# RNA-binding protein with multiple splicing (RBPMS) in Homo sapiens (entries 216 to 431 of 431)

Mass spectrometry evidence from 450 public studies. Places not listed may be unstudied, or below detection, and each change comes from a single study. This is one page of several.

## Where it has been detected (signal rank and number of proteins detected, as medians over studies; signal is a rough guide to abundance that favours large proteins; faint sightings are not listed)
liver spheroids — #3700 of 5900 (1 study)
cardiac endothelial cells — #4400 of 8400 (1 study)
aortic endothelial cells — #4500 of 8600 (1 study)
iPSC-derived macrophages — #4600 of 9100 (1 study)
germinal vesicle oocytes — #3800 of 6000 (1 study)
valve interstitial cells — #4200 of 7600 (1 study)
SK-MEL-2 cells — #4000 of 6600 (1 study)
HFFF-TERT fibroblasts (Homo sapiens with Human betaherpesvirus 5) — #4100 of 7000 (2 studies, 4000 to 4100)
organotypic epidermis — #4000 of 6700 (1 study)
1BR3-hTERT cells — #4200 of 7400 (1 study)
A375 cells — #4400 of 8000 (5 studies, 1400 to 5900)
exocrine pancreas parenchyma — #3800 of 5900 (1 study)
brain endothelial cells — #4700 of 8500 (1 study)
DKFZ-BT66 cells — #3800 of 5700 (1 study)
U2OS cells — #4100 of 6400 (1 study)
colon organoids — #4400 of 7500 (1 study)
cultured adipocytes — #4000 of 6000 (1 study)
HaCaT cells — #4800 of 9000 (2 studies, 3900 to 5800)
iPSC-derived endothelial cells — #4200 of 6700 (1 study)
hepatic stellate cells — #4100 of 6400 (1 study)
pancreatic neuroendocrine neoplasm — #4300 of 7000 (1 study)
HEK293 cells — #4600 of 7500 (8 studies, middle half 4300 to 4800)
patient-derived tumoroids — #4300 of 6600 (1 study)
blood outgrowth endothelial cells — #4900 of 8300 (1 study)
kidney endothelial cells — #4900 of 8500 (1 study)
retinal pigment epithelium — #4500 of 7100 (1 study)
articular chondrocytes — #4600 of 7200 (1 study)
kidney tubulointerstitium — #4500 of 6800 (1 study)
induced neurons — #4700 of 7600 (1 study)
liver metastasis — #4600 of 7000 (1 study)
Flp-In 293 cells — #4900 of 7700 (1 study)
SNU-423 cells — #4500 of 6600 (1 study)
WM239A cells — #4800 of 7200 (1 study)
transplanted colon organoids — #4700 of 6700 (1 study)
MD55A3 cells — #5000 of 7700 (1 study)
Huh7 cells (Homo sapiens with Severe acute respiratory syndrome coronavirus 2) — #5000 of 7600 (1 study)
SK-MEL-147 cells — #5300 of 8000 (1 study)
SK-MEL-28 cells — #6300 of 11000 (1 study)
NCI-H1975 cells — #5500 of 7900 (1 study)
T-REx-293 cells — #6000 of 8900 (1 study)
DLD-1 cells — #6300 of 9300 (2 studies, 6000 to 6500)
HCT116 cells — #6200 of 9000 (3 studies, 4100 to 7300)

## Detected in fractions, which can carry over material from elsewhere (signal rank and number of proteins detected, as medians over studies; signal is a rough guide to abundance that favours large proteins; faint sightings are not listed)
IMR-90 cells, insoluble fraction — #1600 of 7300 (1 study)
engineered vascular tissue, ECM-enriched extract (guanidine) — #2000 of 7800 (1 study)

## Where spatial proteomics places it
cytosol — SGBS preadipocytes

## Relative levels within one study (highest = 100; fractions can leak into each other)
kidney cancer cell lines 100, thyroid cancer cells 78, autonomic ganglia cancer cell lines 67, liver cancer cell lines 59, down to haematopoietic and lymphoid cancer cell lines 12
MCF7 cells 100, HCC1954 cells 54, HCC70 cells 50, LCC2 cells 49, down to HCC1187 cells 30
HCC1419 cells 100, MCF7 cells 80, CAL-51 cells 78, T47D cells 41, down to BT-20 cells 28
HCC1937 cells 100, HCC2157 cells 83, MDA-MB-468 cells 83, SUM185PE cells 51, down to MDA-MB-453 cells 21
induced pluripotent stem cells 100, embryoid bodies 50, foreskin fibroblasts 50
induced pluripotent stem cells 100, HT-29 cells 11, RKO cells 8
RPMI-7951 cells 100, SK-MEL-3 cells 57, SK-MEL-1 cells 42, G-361 cells 34, down to A375 cells 30
CCRF-SB cells 100, SUP-B15 cells 76, COG-LL-356h cells 69, A3 cells 24, down to COG-LL-319h cells 5
KYSE-270 cells 100, TT cells 7, SU.86.86 cells 4
induced pluripotent stem cells 100, iPSC-derived endothelial cells 20, HUVEC 6
HLE cells 100, HLF cells 52, PLC/PRF/5 cells 39, Huh7 cells 35, down to SNU-182 cells 1
JHOC-5 cells 100, IGROV1 cells 73, SK-OV-3 cells 57, A2780 cells 35, down to NIH:OVCAR-3 cells 8

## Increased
CR-1-31-B (10 nM, 36 h) vs DMSO — human A375 melanoma cells — 2.5× (n=4)
BRAF-inhibitor-resistant A375R vs parental A375, both DMSO-treated — BRAF-inhibitor-resistant human A375R melanoma cells selected with PLX4032 vs human A375 melanoma cells — 2.2× (n=4)
osteogenic induction for 14 days vs growth medium (day 0), mock control cells — human ASC/TERT1 adipose-derived mesenchymal stem cells carrying an empty vector — 1.8× (n=3)
colorectal cancer vs adenoma — colorectal carcinoma tissue vs colorectal adenoma tissue — 1.6× (n=30)
doxycycline-induced EWSR1-ERG knockdown vs untreated — human EW-3 Ewing sarcoma cells with doxycycline-inducible EWSR1-ERG shRNA — 670× (n=3)
YRDC knockdown vs control knockdown, both in high threonine medium — human GSC456 glioblastoma stem cells — 1.3× (n=4)
BRG1 knockout after 8 months vs early time point — human HCT116 colorectal cancer cells — 2.2× (n=2)
COX6B1 knockout vs wild type — human HEK293 cells — 1.7× (n=3)
HBO1 overexpression vs empty vector — human HEK293T cells — quantified only in HBO1 overexpression (n=3)
PNPLA3-I148M vs wild-type PNPLA3 — human Hep3B hepatoma cells with endogenous PNPLA3 (HiBiT-tagged) — 1.5× (n=8)
MG132 (from 2 h after infection) vs no MG132, in vaccinia virus infection at 12 h — human HFFF-TERT fibroblasts — 1.3× (n=3)
chronic BRAF-inhibitor resistant vs parental, both DMSO-treated — human K029A melanoma cells — 1.4× (n=3)
human plasma-like medium vs conventional DMEM, both in 2D culture — human MCF-7 breast cancer cells — 1.7× (n=4)
cisplatin-resistant vs cisplatin-sensitive — human MDA-MB-231 triple-negative breast cancer cells — 1.6× (n=3)
cisplatin-resistant vs cisplatin-sensitive — human MDA-MB-231 triple-negative breast cancer cells — 1.7× (n=3)
palbociclib (7 days) vs DMSO, in serum-containing medium — human MDA-MB-231 breast cancer cells — 2.1× (n=2)
palbociclib (7 days) vs DMSO, serum-free medium for the last 24 h — human MDA-MB-231 breast cancer cells — 2.1× (n=3)
formalin-fixed paraffin-embedded vs fresh frozen preservation — WHO grade I meningioma tumour tissue from patients — 1.7× (n=8)
pancreatoblastoma vs normal — formalin-fixed paraffin-embedded pancreas tissue from people — 2.2× (n=9)
CHI3L1 overexpression vs empty vector — patient-derived glioblastoma cell lines grown as neurospheres — 2.7× (n=5)
500 nM brequinar (7 days) vs DMSO — human PaTu-8902 pancreatic cancer cells — 2.4× (n=3)
5 uM brequinar (7 days) vs DMSO — human PaTu-8902 pancreatic cancer cells — 1.8× (n=3)
doxycycline-induced EWSR1-FLI1 knockdown vs untreated — human POE Ewing sarcoma cells with doxycycline-inducible EWSR1-FLI1 shRNA — 2.2× (n=3)
JNJ-64619178 plus indisulam (96 h) vs DMSO — human PSN1 pancreatic cancer cells — 1.8× (n=8)
doxycycline-induced EWSR1-FLI1 knockdown vs untreated — human RD-ES Ewing sarcoma cells with doxycycline-inducible EWSR1-FLI1 shRNA — 1.9× (n=3)
48 h after enzymatic dissociation vs undissociated monolayer — human induced pluripotent stem cell-derived retinal pigment epithelium monolayers — 1.5× (n=3)
differentiated vs undifferentiated, wild type — human SH-SY5Y neuroblastoma cells — 2.4× (n=3)
FT671 vs DMSO, undifferentiated — human SH-SY5Y neuroblastoma cells — 2.4× (n=3)
leiomyosarcoma vs undifferentiated pleomorphic sarcoma — formalin-fixed paraffin-embedded soft tissue sarcoma tumours from patients — 4.1× (n=10)

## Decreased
vemurafenib (24 h) vs untreated — human A375 melanoma cells — 1.7× (n=3)
PR8 wild-type influenza A virus infection vs mock — human A549 cells — 1.6× (n=6)
PR8 virus with NS1 F103/M106 infection vs mock — human A549 cells — 1.6× (n=6)
influenza A virus infection (18 h) vs mock — human A549 cells — 1.6× (n=3)
adrenocortical tumour vs normal adrenal tissue — adrenal gland tissue from children — 1.7× (n=32)
triple-negative breast tumor vs matched adjacent non-tumor tissue — surgically resected breast tissue from patients with triple-negative breast cancer — 1.6× (n=9)
DZNep vs vehicle, SARS-CoV-2 infected — primary normal human bronchial epithelial cells (NHBE) grown in culture — 1.8× (n=6)
20 µM E2 vs untreated — human BT474 breast cancer cells — 2.3× (n=4)
day 25 vs day 0 of differentiation — human cerebral organoids derived from stem cells — 4.5× (n=4)
day 43 vs day 0 of differentiation — human cerebral organoids derived from stem cells — 6× (n=4)
day 70 vs day 0 of differentiation — human cerebral organoids derived from stem cells — 6.5× (n=4)
day 120 vs day 0 of differentiation — human cerebral organoids derived from stem cells — 6.2× (n=4)
differentiated cells vs stem cells — differentiated epithelial cells of human colon organoids grown in vitro vs stem cells of human colon organoids grown in vitro — 1.8× (n=3)
neurons vs neural progenitor cells — cortical neurons differentiated from human induced pluripotent stem cells vs neural progenitor cells differentiated from human induced pluripotent stem cells — quantified only in NPC (n=6)
cortical organoids (IDMA medium) vs undifferentiated iPSCs — 10-week cortical organoids differentiated from human induced pluripotent stem cells vs human induced pluripotent stem cells (UCLiOO017-A-1 line) — quantified only in iPSC (n=3)
FBL knockdown vs scrambled control, 48 h — cultured human cells — 1.9× (n=3)
embryoid bodies vs iPSCs — embryoid bodies differentiated from human hi12 iPSCs vs human hi12 induced pluripotent stem cells — 2× (n=3)
embryoid body differentiation vs undifferentiated stem cells — embryoid bodies differentiated from human H9 embryonic stem cells vs human H9 embryonic stem cells — 1.3× (n=3)
HSV-1 infection 36 h vs 0 h — human gingival fibroblasts cultured in vitro — 1.6× (n=3)
5 µM FRB56 vs untreated — patient-derived GNS166 glioma stem cells cultured as adherent neural stem cell cultures — quantified only in Control (n=4)
auxin-induced UPF1 depletion (24 h) vs DMSO — human HCT116 cells with auxin-inducible degron-tagged UPF1 — 1.6× (n=4)
hypoxia (1% O2, 1 week) vs normoxia (21% O2) — human HEK293 wild-type cells — 2.1× (n=3)
14 days on 2D polystyrene vs day 0 — CD34-positive hematopoietic stem cells from mobilized peripheral blood of healthy donors, expanded in vitro — 3.9× (n=4)
14 days on 3D PDMS scaffolds vs day 0 — CD34-positive hematopoietic stem cells from mobilized peripheral blood of healthy donors, expanded in vitro — 5.2× (n=4)
HNF4A DNA-binding domain deletion vs wild type, at day 9 — hepatic progenitor cells (day 9 of differentiation) derived from human embryonic stem cells — 2.1× (n=4)
HNF4A SUMO consensus motif mutant (K365R, D367A) vs wild type, at day 9 — hepatic progenitor cells (day 9 of differentiation) derived from human embryonic stem cells — quantified only in Day 9 WT (n=4)
follistatin vs untreated — human embryonic stem cell-derived skeletal muscle myotubes (GENEA016 line) differentiated in culture — 1.6× (n=3)
HCMV infection (48 h) vs mock, in wild-type cells — human HFF-1 foreskin fibroblasts — 1.9× (n=4)
HCMV infection (72 h) vs mock, in wild-type cells — human HFF-1 foreskin fibroblasts — 2.6× (n=4)
HCMV infection (48 h) vs mock, in ZAP knockout cells — human HFF-1 foreskin fibroblasts — 2.1× (n=4)
HCMV infection (72 h) vs mock, in ZAP knockout cells — human HFF-1 foreskin fibroblasts — 1.9× (n=4)
monkeypox virus infection (24 h) vs mock infection (24 h) — human HFF-1 foreskin fibroblast cells — 3× (n=5)
vaccinia virus 18 h vs 18 h mock — human HFFF-TERT fibroblasts — 1.3× (n=3)
narciclasine (24 h) vs DMSO — human HMC3 microglial cells — 1.6× (n=3)
Torin2 (24 h) vs DMSO — human HMC3 microglial cells — 1.7× (n=3)
MERS-CoV infection (24 h) vs mock — human Huh7 hepatoma cells — 1.4× (n=3)
induced hepatocytes vs iPSCs, both control — induced hepatocytes differentiated from human iPSCs in culture vs human induced pluripotent stem cells — 1.6× (n=5)
Ngn2-induced neurons (18 days) vs hiPSCs — human hiPSC-derived Ngn2-induced neurons vs human hiPSCs — 79× (n=2)
ATG12 knockout vs wild type — day-12 induced neurons derived from human H9 embryonic stem cells — 1.3× (n=3)
9 days of differentiation vs undifferentiated iPSCs — human iPSC-derived NGN2-induced glial-free excitatory neurons (igNeurons) differentiated from iPSCs — 13× (n=3)
day 40 neurons vs undifferentiated iPSCs — human iPSC-derived NGN2-induced glial-free excitatory neurons (igNeurons) differentiated from iPSCs — 31× (n=3)
day 7 of neuronal induction vs undifferentiated iPSCs — human iPSC-derived cells carrying doxycycline-inducible NGN2, cultured feeder-free — 11× (n=3)
day 14 of neuronal induction vs undifferentiated iPSCs — human iPSC-derived cells carrying doxycycline-inducible NGN2, cultured feeder-free — 13× (n=3)
iPSC 201B7 vs parental dermal fibroblasts — human induced pluripotent stem cells 201B7 vs human dermal fibroblasts HDF1388 in culture — 2.8× (n=3)
iPSC-derived endothelial cells (day 21) vs undifferentiated iPSCs — human iPSC-derived endothelial cells vs human induced pluripotent stem cells — 5× (n=3)
day 17 of differentiation vs day 0 — human induced pluripotent stem cells differentiated into keratinocytes in culture — 2.4× (n=5)
day 3 of neuronal differentiation vs undifferentiated iPSCs — human KOLF2.1J iPSCs differentiated into neurons in culture — 11× (n=5)
day 1 vs day 0 of doxycycline-induced NGN3 differentiation — human NGN3-inducible iPSC-derived neurons (NGN3m line) differentiated in culture — 1.6× (n=3)
day 3 vs day 0 of doxycycline-induced NGN3 differentiation — human NGN3-inducible iPSC-derived neurons (NGN3m line) differentiated in culture — 3.9× (n=3)
day 4 of differentiation vs day 0 iPSCs — human Ff-I01 iPSCs differentiated into hepatocyte-like cells in 2D culture — 2.9× (n=2)
day 7 of differentiation vs day 0 iPSCs — human Ff-I01 iPSCs differentiated into hepatocyte-like cells in 2D culture — 3.6× (n=3)
day 9 of differentiation vs day 0 iPSCs — human Ff-I01 iPSCs differentiated into hepatocyte-like cells in 2D culture — 4.6× (n=3)
day 11 of differentiation vs day 0 iPSCs — human Ff-I01 iPSCs differentiated into hepatocyte-like cells in 2D culture — 4.9× (n=3); this study has 3 more such comparisons
apical-out suspension culture vs Matrigel culture, both in differentiation medium for 6 days — human jejunal enteroids derived from adult stem cells — 1.7× (n=4)
50 µM forskolin (24 h) vs ethanol solvent control — human KGN granulosa tumor cells — 2× (n=3)
hepatocellular carcinoma vs intrahepatic cholangiocarcinoma on normal liver — fresh-frozen tumour tissue from patients with liver or bile duct cancers — 6.3× (n=6)
10 nM R1881 vs ethanol vehicle — human LNCaP cells grown in charcoal-stripped serum medium — 1.8× (n=3)
compound T (48 h) vs DMSO — human LNCaP cells — 4.5× (n=3)
squamous cell carcinoma vs adenocarcinoma — early-stage non-small cell lung cancer tumours — 1.3× (n=32)
large cell neuroendocrine carcinoma vs adenocarcinoma — early-stage non-small cell lung cancer tumours — 1.4× (n=10)
STARD7 shRNA knockdown vs control shRNA — human MCF7 breast cancer cells — 7.4× (n=3)
TR-57 (150 nM, 48 h) vs DMSO vehicle — human MDA-MB-231 triple-negative breast cancer cells — 1.9× (n=11)
IFN-γ (48 h) vs no IFN-γ, both with negative control siRNA — human NCI-H1944 lung adenocarcinoma cells — 1.5× (n=3)
neural progenitor cells vs pluripotent stem cells — neural progenitor cells differentiated from human induced pluripotent stem cells vs human induced pluripotent stem cells — 2.4× (n=6)
day 21 neural stem cells vs day 0 iPSCs — 3D neural stem cell spheroids derived from human SBAD2 iPSCs by neural induction vs human SBAD2 induced pluripotent stem cells — quantified only in hiPSC D0 (n=5)
day 59 duct-like organoids vs day 13 pancreatic progenitors — pancreatic cells differentiated in vitro from human embryonic stem cell line HUES8 — 1.4× (n=3)
5 uM brequinar (24 h) vs DMSO — human PaTu-8988T pancreatic cancer cells — 1.7× (n=3)
compound T (48 h) vs DMSO — human PC3 cells — 2.3× (n=3)
diclofenac (6 h) vs untreated — primary human hepatocytes in culture — 2.2× (n=3)
interleukin-6 plus diclofenac vs interleukin-6 alone (6 h) — primary human hepatocytes in culture — 2.2× (n=3)
signet ring carcinoma cells vs non-cancerous epithelial cells — laser-microdissected cells from formalin-fixed prostate tissue of a patient with signet ring cell carcinoma — 3.6× (n=3)
STAU1 knockdown vs control — human RD embryonal rhabdomyosarcoma cells — 2.5× (n=3)
palbociclib alone (enlarged) vs palbociclib plus Torin1 for 6 days — human RPE1 cells arrested in G1 with palbociclib — 1.3× (n=3)
10 µM TBBPA vs DMSO (8 days) — in vitro differentiated human SGBS adipocytes — 4.3× (n=4)
10 µM TCBPA vs DMSO (8 days) — in vitro differentiated human SGBS adipocytes — 2× (n=4)
3% FBS vs 10% FBS, both with retinoic acid for 6 days — human SH-SY5Y neuroblastoma cells — quantified only in high RA d6 (n=3)
10-fold excess cysteine vs complete medium (24 h) — human SKBR3 cells — 2.8× (n=3)
4 days vs 0 min of differentiation — human pluripotent stem cells differentiating into cerebral organoids — 1.8× (n=4)
8 days vs 0 min of differentiation — human pluripotent stem cells differentiating into cerebral organoids — 1.9× (n=4)
2% DMSO vs N2B27 medium without DMSO — human naive pluripotent stem cells differentiated in 2D culture toward trophectoderm — 2.3×
reconditioning with whole blood vs decellularized — tissue-engineered human veins — 2× (n=15)

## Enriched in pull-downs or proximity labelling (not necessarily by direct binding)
HA-calnexin pull-down vs HA tag alone, mock-infected — anti-HA pull-downs from human A549 cells constitutively expressing HA-tagged proteins — 3.6× (n=4)
HA-SARS-CoV ORF3b pull-down vs control pull-down — anti-HA pull-downs from human A549 cells expressing HA-tagged viral proteins — 13× (n=4)
IL-23alpha co-IP vs empty vector, both UV-irradiated — co-immunoprecipitates from transfected human cells — 3.8× (n=3)
anti-RBPMS pull-down vs IgG control — immunoprecipitates from human embryonic stem cells — quantified only in RBPMS IP (n=3)
RNA1.2 sense probe vs antisense probe — lncRNA RAP-MS pull-downs from human foreskin fibroblasts lytically infected with HCMV Toledo — quantified only in RNA1.2 sense (n=2)
IQGAP3 promoter region 1 DNA pull-down vs control pull-down — biotinylated DNA pull-downs from nuclear extracts of human glioblastoma stem cells — quantified only in promoter region 1 (n=2)
IQGAP3 promoter region 2 DNA pull-down vs control pull-down — biotinylated DNA pull-downs from nuclear extracts of human glioblastoma stem cells — quantified only in promoter region 2 (n=2)
wild-type ZFP36L1-APEX2 pull-down vs GFP-APEX2 control — streptavidin pull-downs of APEX2-labelled proteins from human HEK293T cells expressing APEX2 fusion constructs — 2.2× (n=3)
HBc-HA pull-down vs empty vector control pull-down — anti-HA pull-downs from human HepG2-NTCP cells transfected with empty vector or HA-tagged hepatitis B virus core protein — quantified only in HBc-HA (n=3)
ATG7(2) pull-down vs empty vector pull-down — anti-FLAG pull-downs from human Huh7 cells — quantified only in ATG7(2) bait (n=3)
MBD3-3xFLAG pull-down vs untagged control pull-down — anti-FLAG pull-downs from nuclear extract of human induced pluripotent stem cells — quantified only in MBD3-FLAG (n=3)
anti-ER pull-down vs rabbit IgG, both Nutlin-treated — RIME pull-downs from human MCF7 cells — quantified only in ER Nutlin (n=4)
circPDE4B probe pull-down vs scrambled probe pull-down — UV-crosslinked human neural progenitor cells (iPSC-derived) in probe pull-downs — 11× (n=5)
673A-MA probe pull-down vs DMSO no-probe control — streptavidin pull-downs from human cells with doxycycline-induced NRAS Q61R expression after 14 days of senescence induction — quantified only in 673A-MA probe (n=4)
anti-BOLL pull-down vs IgG control pull-down — immunoprecipitates from oocyte-like cells differentiated from human H9 embryonic stem cells with BMP4 and BOLL overexpression — 20× (n=2)
UV crosslinked vs non-crosslinked — RNA-binding protein eRIC pull-downs from cultured human osteoblasts — 4.2× (n=2)

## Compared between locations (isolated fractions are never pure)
cancer-associated fibroblasts vs cancer cell lines — Homo sapiens — 6.6× higher (n=3)
fibroblasts vs embryonic stem cells — Homo sapiens — 2.3× lower (n=3)
fibroblasts vs iPSCs — Homo sapiens — 2× lower (n=3)
nuclear fraction vs cytoplasmic fraction — Homo sapiens HEK293F cells — 5.6× higher (n=4)
HepG2 cells vs PH5CH hepatocytes — Homo sapiens — 1.8× lower (n=3)
HLE cells vs PH5CH hepatocytes — Homo sapiens — 3.9× higher (n=3)
HT-29 cells vs iPSCs — Homo sapiens — 9× lower (n=3)
HUVECs vs iPSCs — Homo sapiens — 16× lower (n=3)
hiPS cells vs HEK293 cells, both carrying inducible KRAB-dCas9 — Homo sapiens — 71× higher (n=3)
islets vs exocrine tissue, non-pregnant — Homo sapiens — 1.9× lower (n=6)
RKO cells vs iPSCs — Homo sapiens — 12× lower (n=3)

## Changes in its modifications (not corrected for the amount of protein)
K104 acetylation (Q93062): HDAC3 knockout with catalytically inactive HDAC3 vs wild type — human HAP1 cells — 1.8× higher (n=3)
K6 acetylation (Q93062): MS-275 (3 µM, 6 h) vs untreated — human HAP1 cells — 1.4× lower (n=3)
K6 acetylation (Q93062): MS-275 (3 µM, 24 h) vs untreated — human HAP1 cells — 1.5× lower (n=3)
K6 acetylation (Q93062): catalytically inactive HDAC2 transgene vs wild type — human HAP1 cells — 1.8× lower (n=3)
K6 acetylation (Q93062): HDAC3 knockout with catalytically inactive HDAC3 vs wild type — human HAP1 cells — 2.3× higher (n=3)
K60 acetylation (Q93062): HDAC3 knockout with catalytically inactive HDAC3 vs wild type — human HAP1 cells — 1.4× higher (n=3)
S117 phosphorylation (Q93062): USP7 inhibitor (4 h) vs untreated — human retinal pigment epithelial cells — 1.9× higher (n=2)
S14 phosphorylation (Q93062): DYRK1A(WT)-SFB overexpression vs parental — human RPE-1 retinal pigment epithelial cells — 1.5× higher (n=4)
S14 phosphorylation (Q93062): kinase-dead DYRK1A(K188R)-SFB vs wild-type DYRK1A-SFB overexpression — human RPE-1 retinal pigment epithelial cells — 1.8× lower (n=4)
S14 phosphorylation (Q93062): 4 days vs 0 min of differentiation — human pluripotent stem cells differentiating into cerebral organoids — 1.9× lower (n=4)
S14 phosphorylation (Q93062): 8 days vs 0 min of differentiation — human pluripotent stem cells differentiating into cerebral organoids — 2.4× lower (n=4)
T118 phosphorylation (Q93062): 10% serum (10 min) vs untreated — human BT-474 cells — 2.1× higher (n=4)
T118 phosphorylation (Q93062): 10% serum (10 min) vs untreated — human cardiac myocytes (HCM) in culture — 2.9× higher (n=4)
T118 phosphorylation (Q93062): 10% serum (10 min) vs untreated — human HaCaT cells — 47× higher (n=4)
T118 phosphorylation (Q93062): 10% serum (10 min) vs untreated — human HepG2 cells — 1.5× higher (n=4)
T118 phosphorylation (Q93062): 10% serum (10 min) vs untreated — human ML-1 cells — 4× higher (n=4)
T118 phosphorylation (Q93062): USP7 inhibitor (4 h) vs untreated — human retinal pigment epithelial cells — 1.7× higher (n=2)
T118 phosphorylation (Q93062): DYRK1A(WT)-SFB overexpression vs parental — human RPE-1 retinal pigment epithelial cells — 1.7× higher (n=4)
T118 phosphorylation (Q93062): kinase-dead DYRK1A(K188R)-SFB vs wild-type DYRK1A-SFB overexpression — human RPE-1 retinal pigment epithelial cells — 2× lower (n=4)
T12 phosphorylation (Q93062): USP7 inhibitor (2 h) vs untreated — human retinal pigment epithelial cells — 1.8× higher (n=3)
T12 phosphorylation (Q93062): USP7 inhibitor (4 h) vs untreated — human retinal pigment epithelial cells — 2.3× higher (n=2)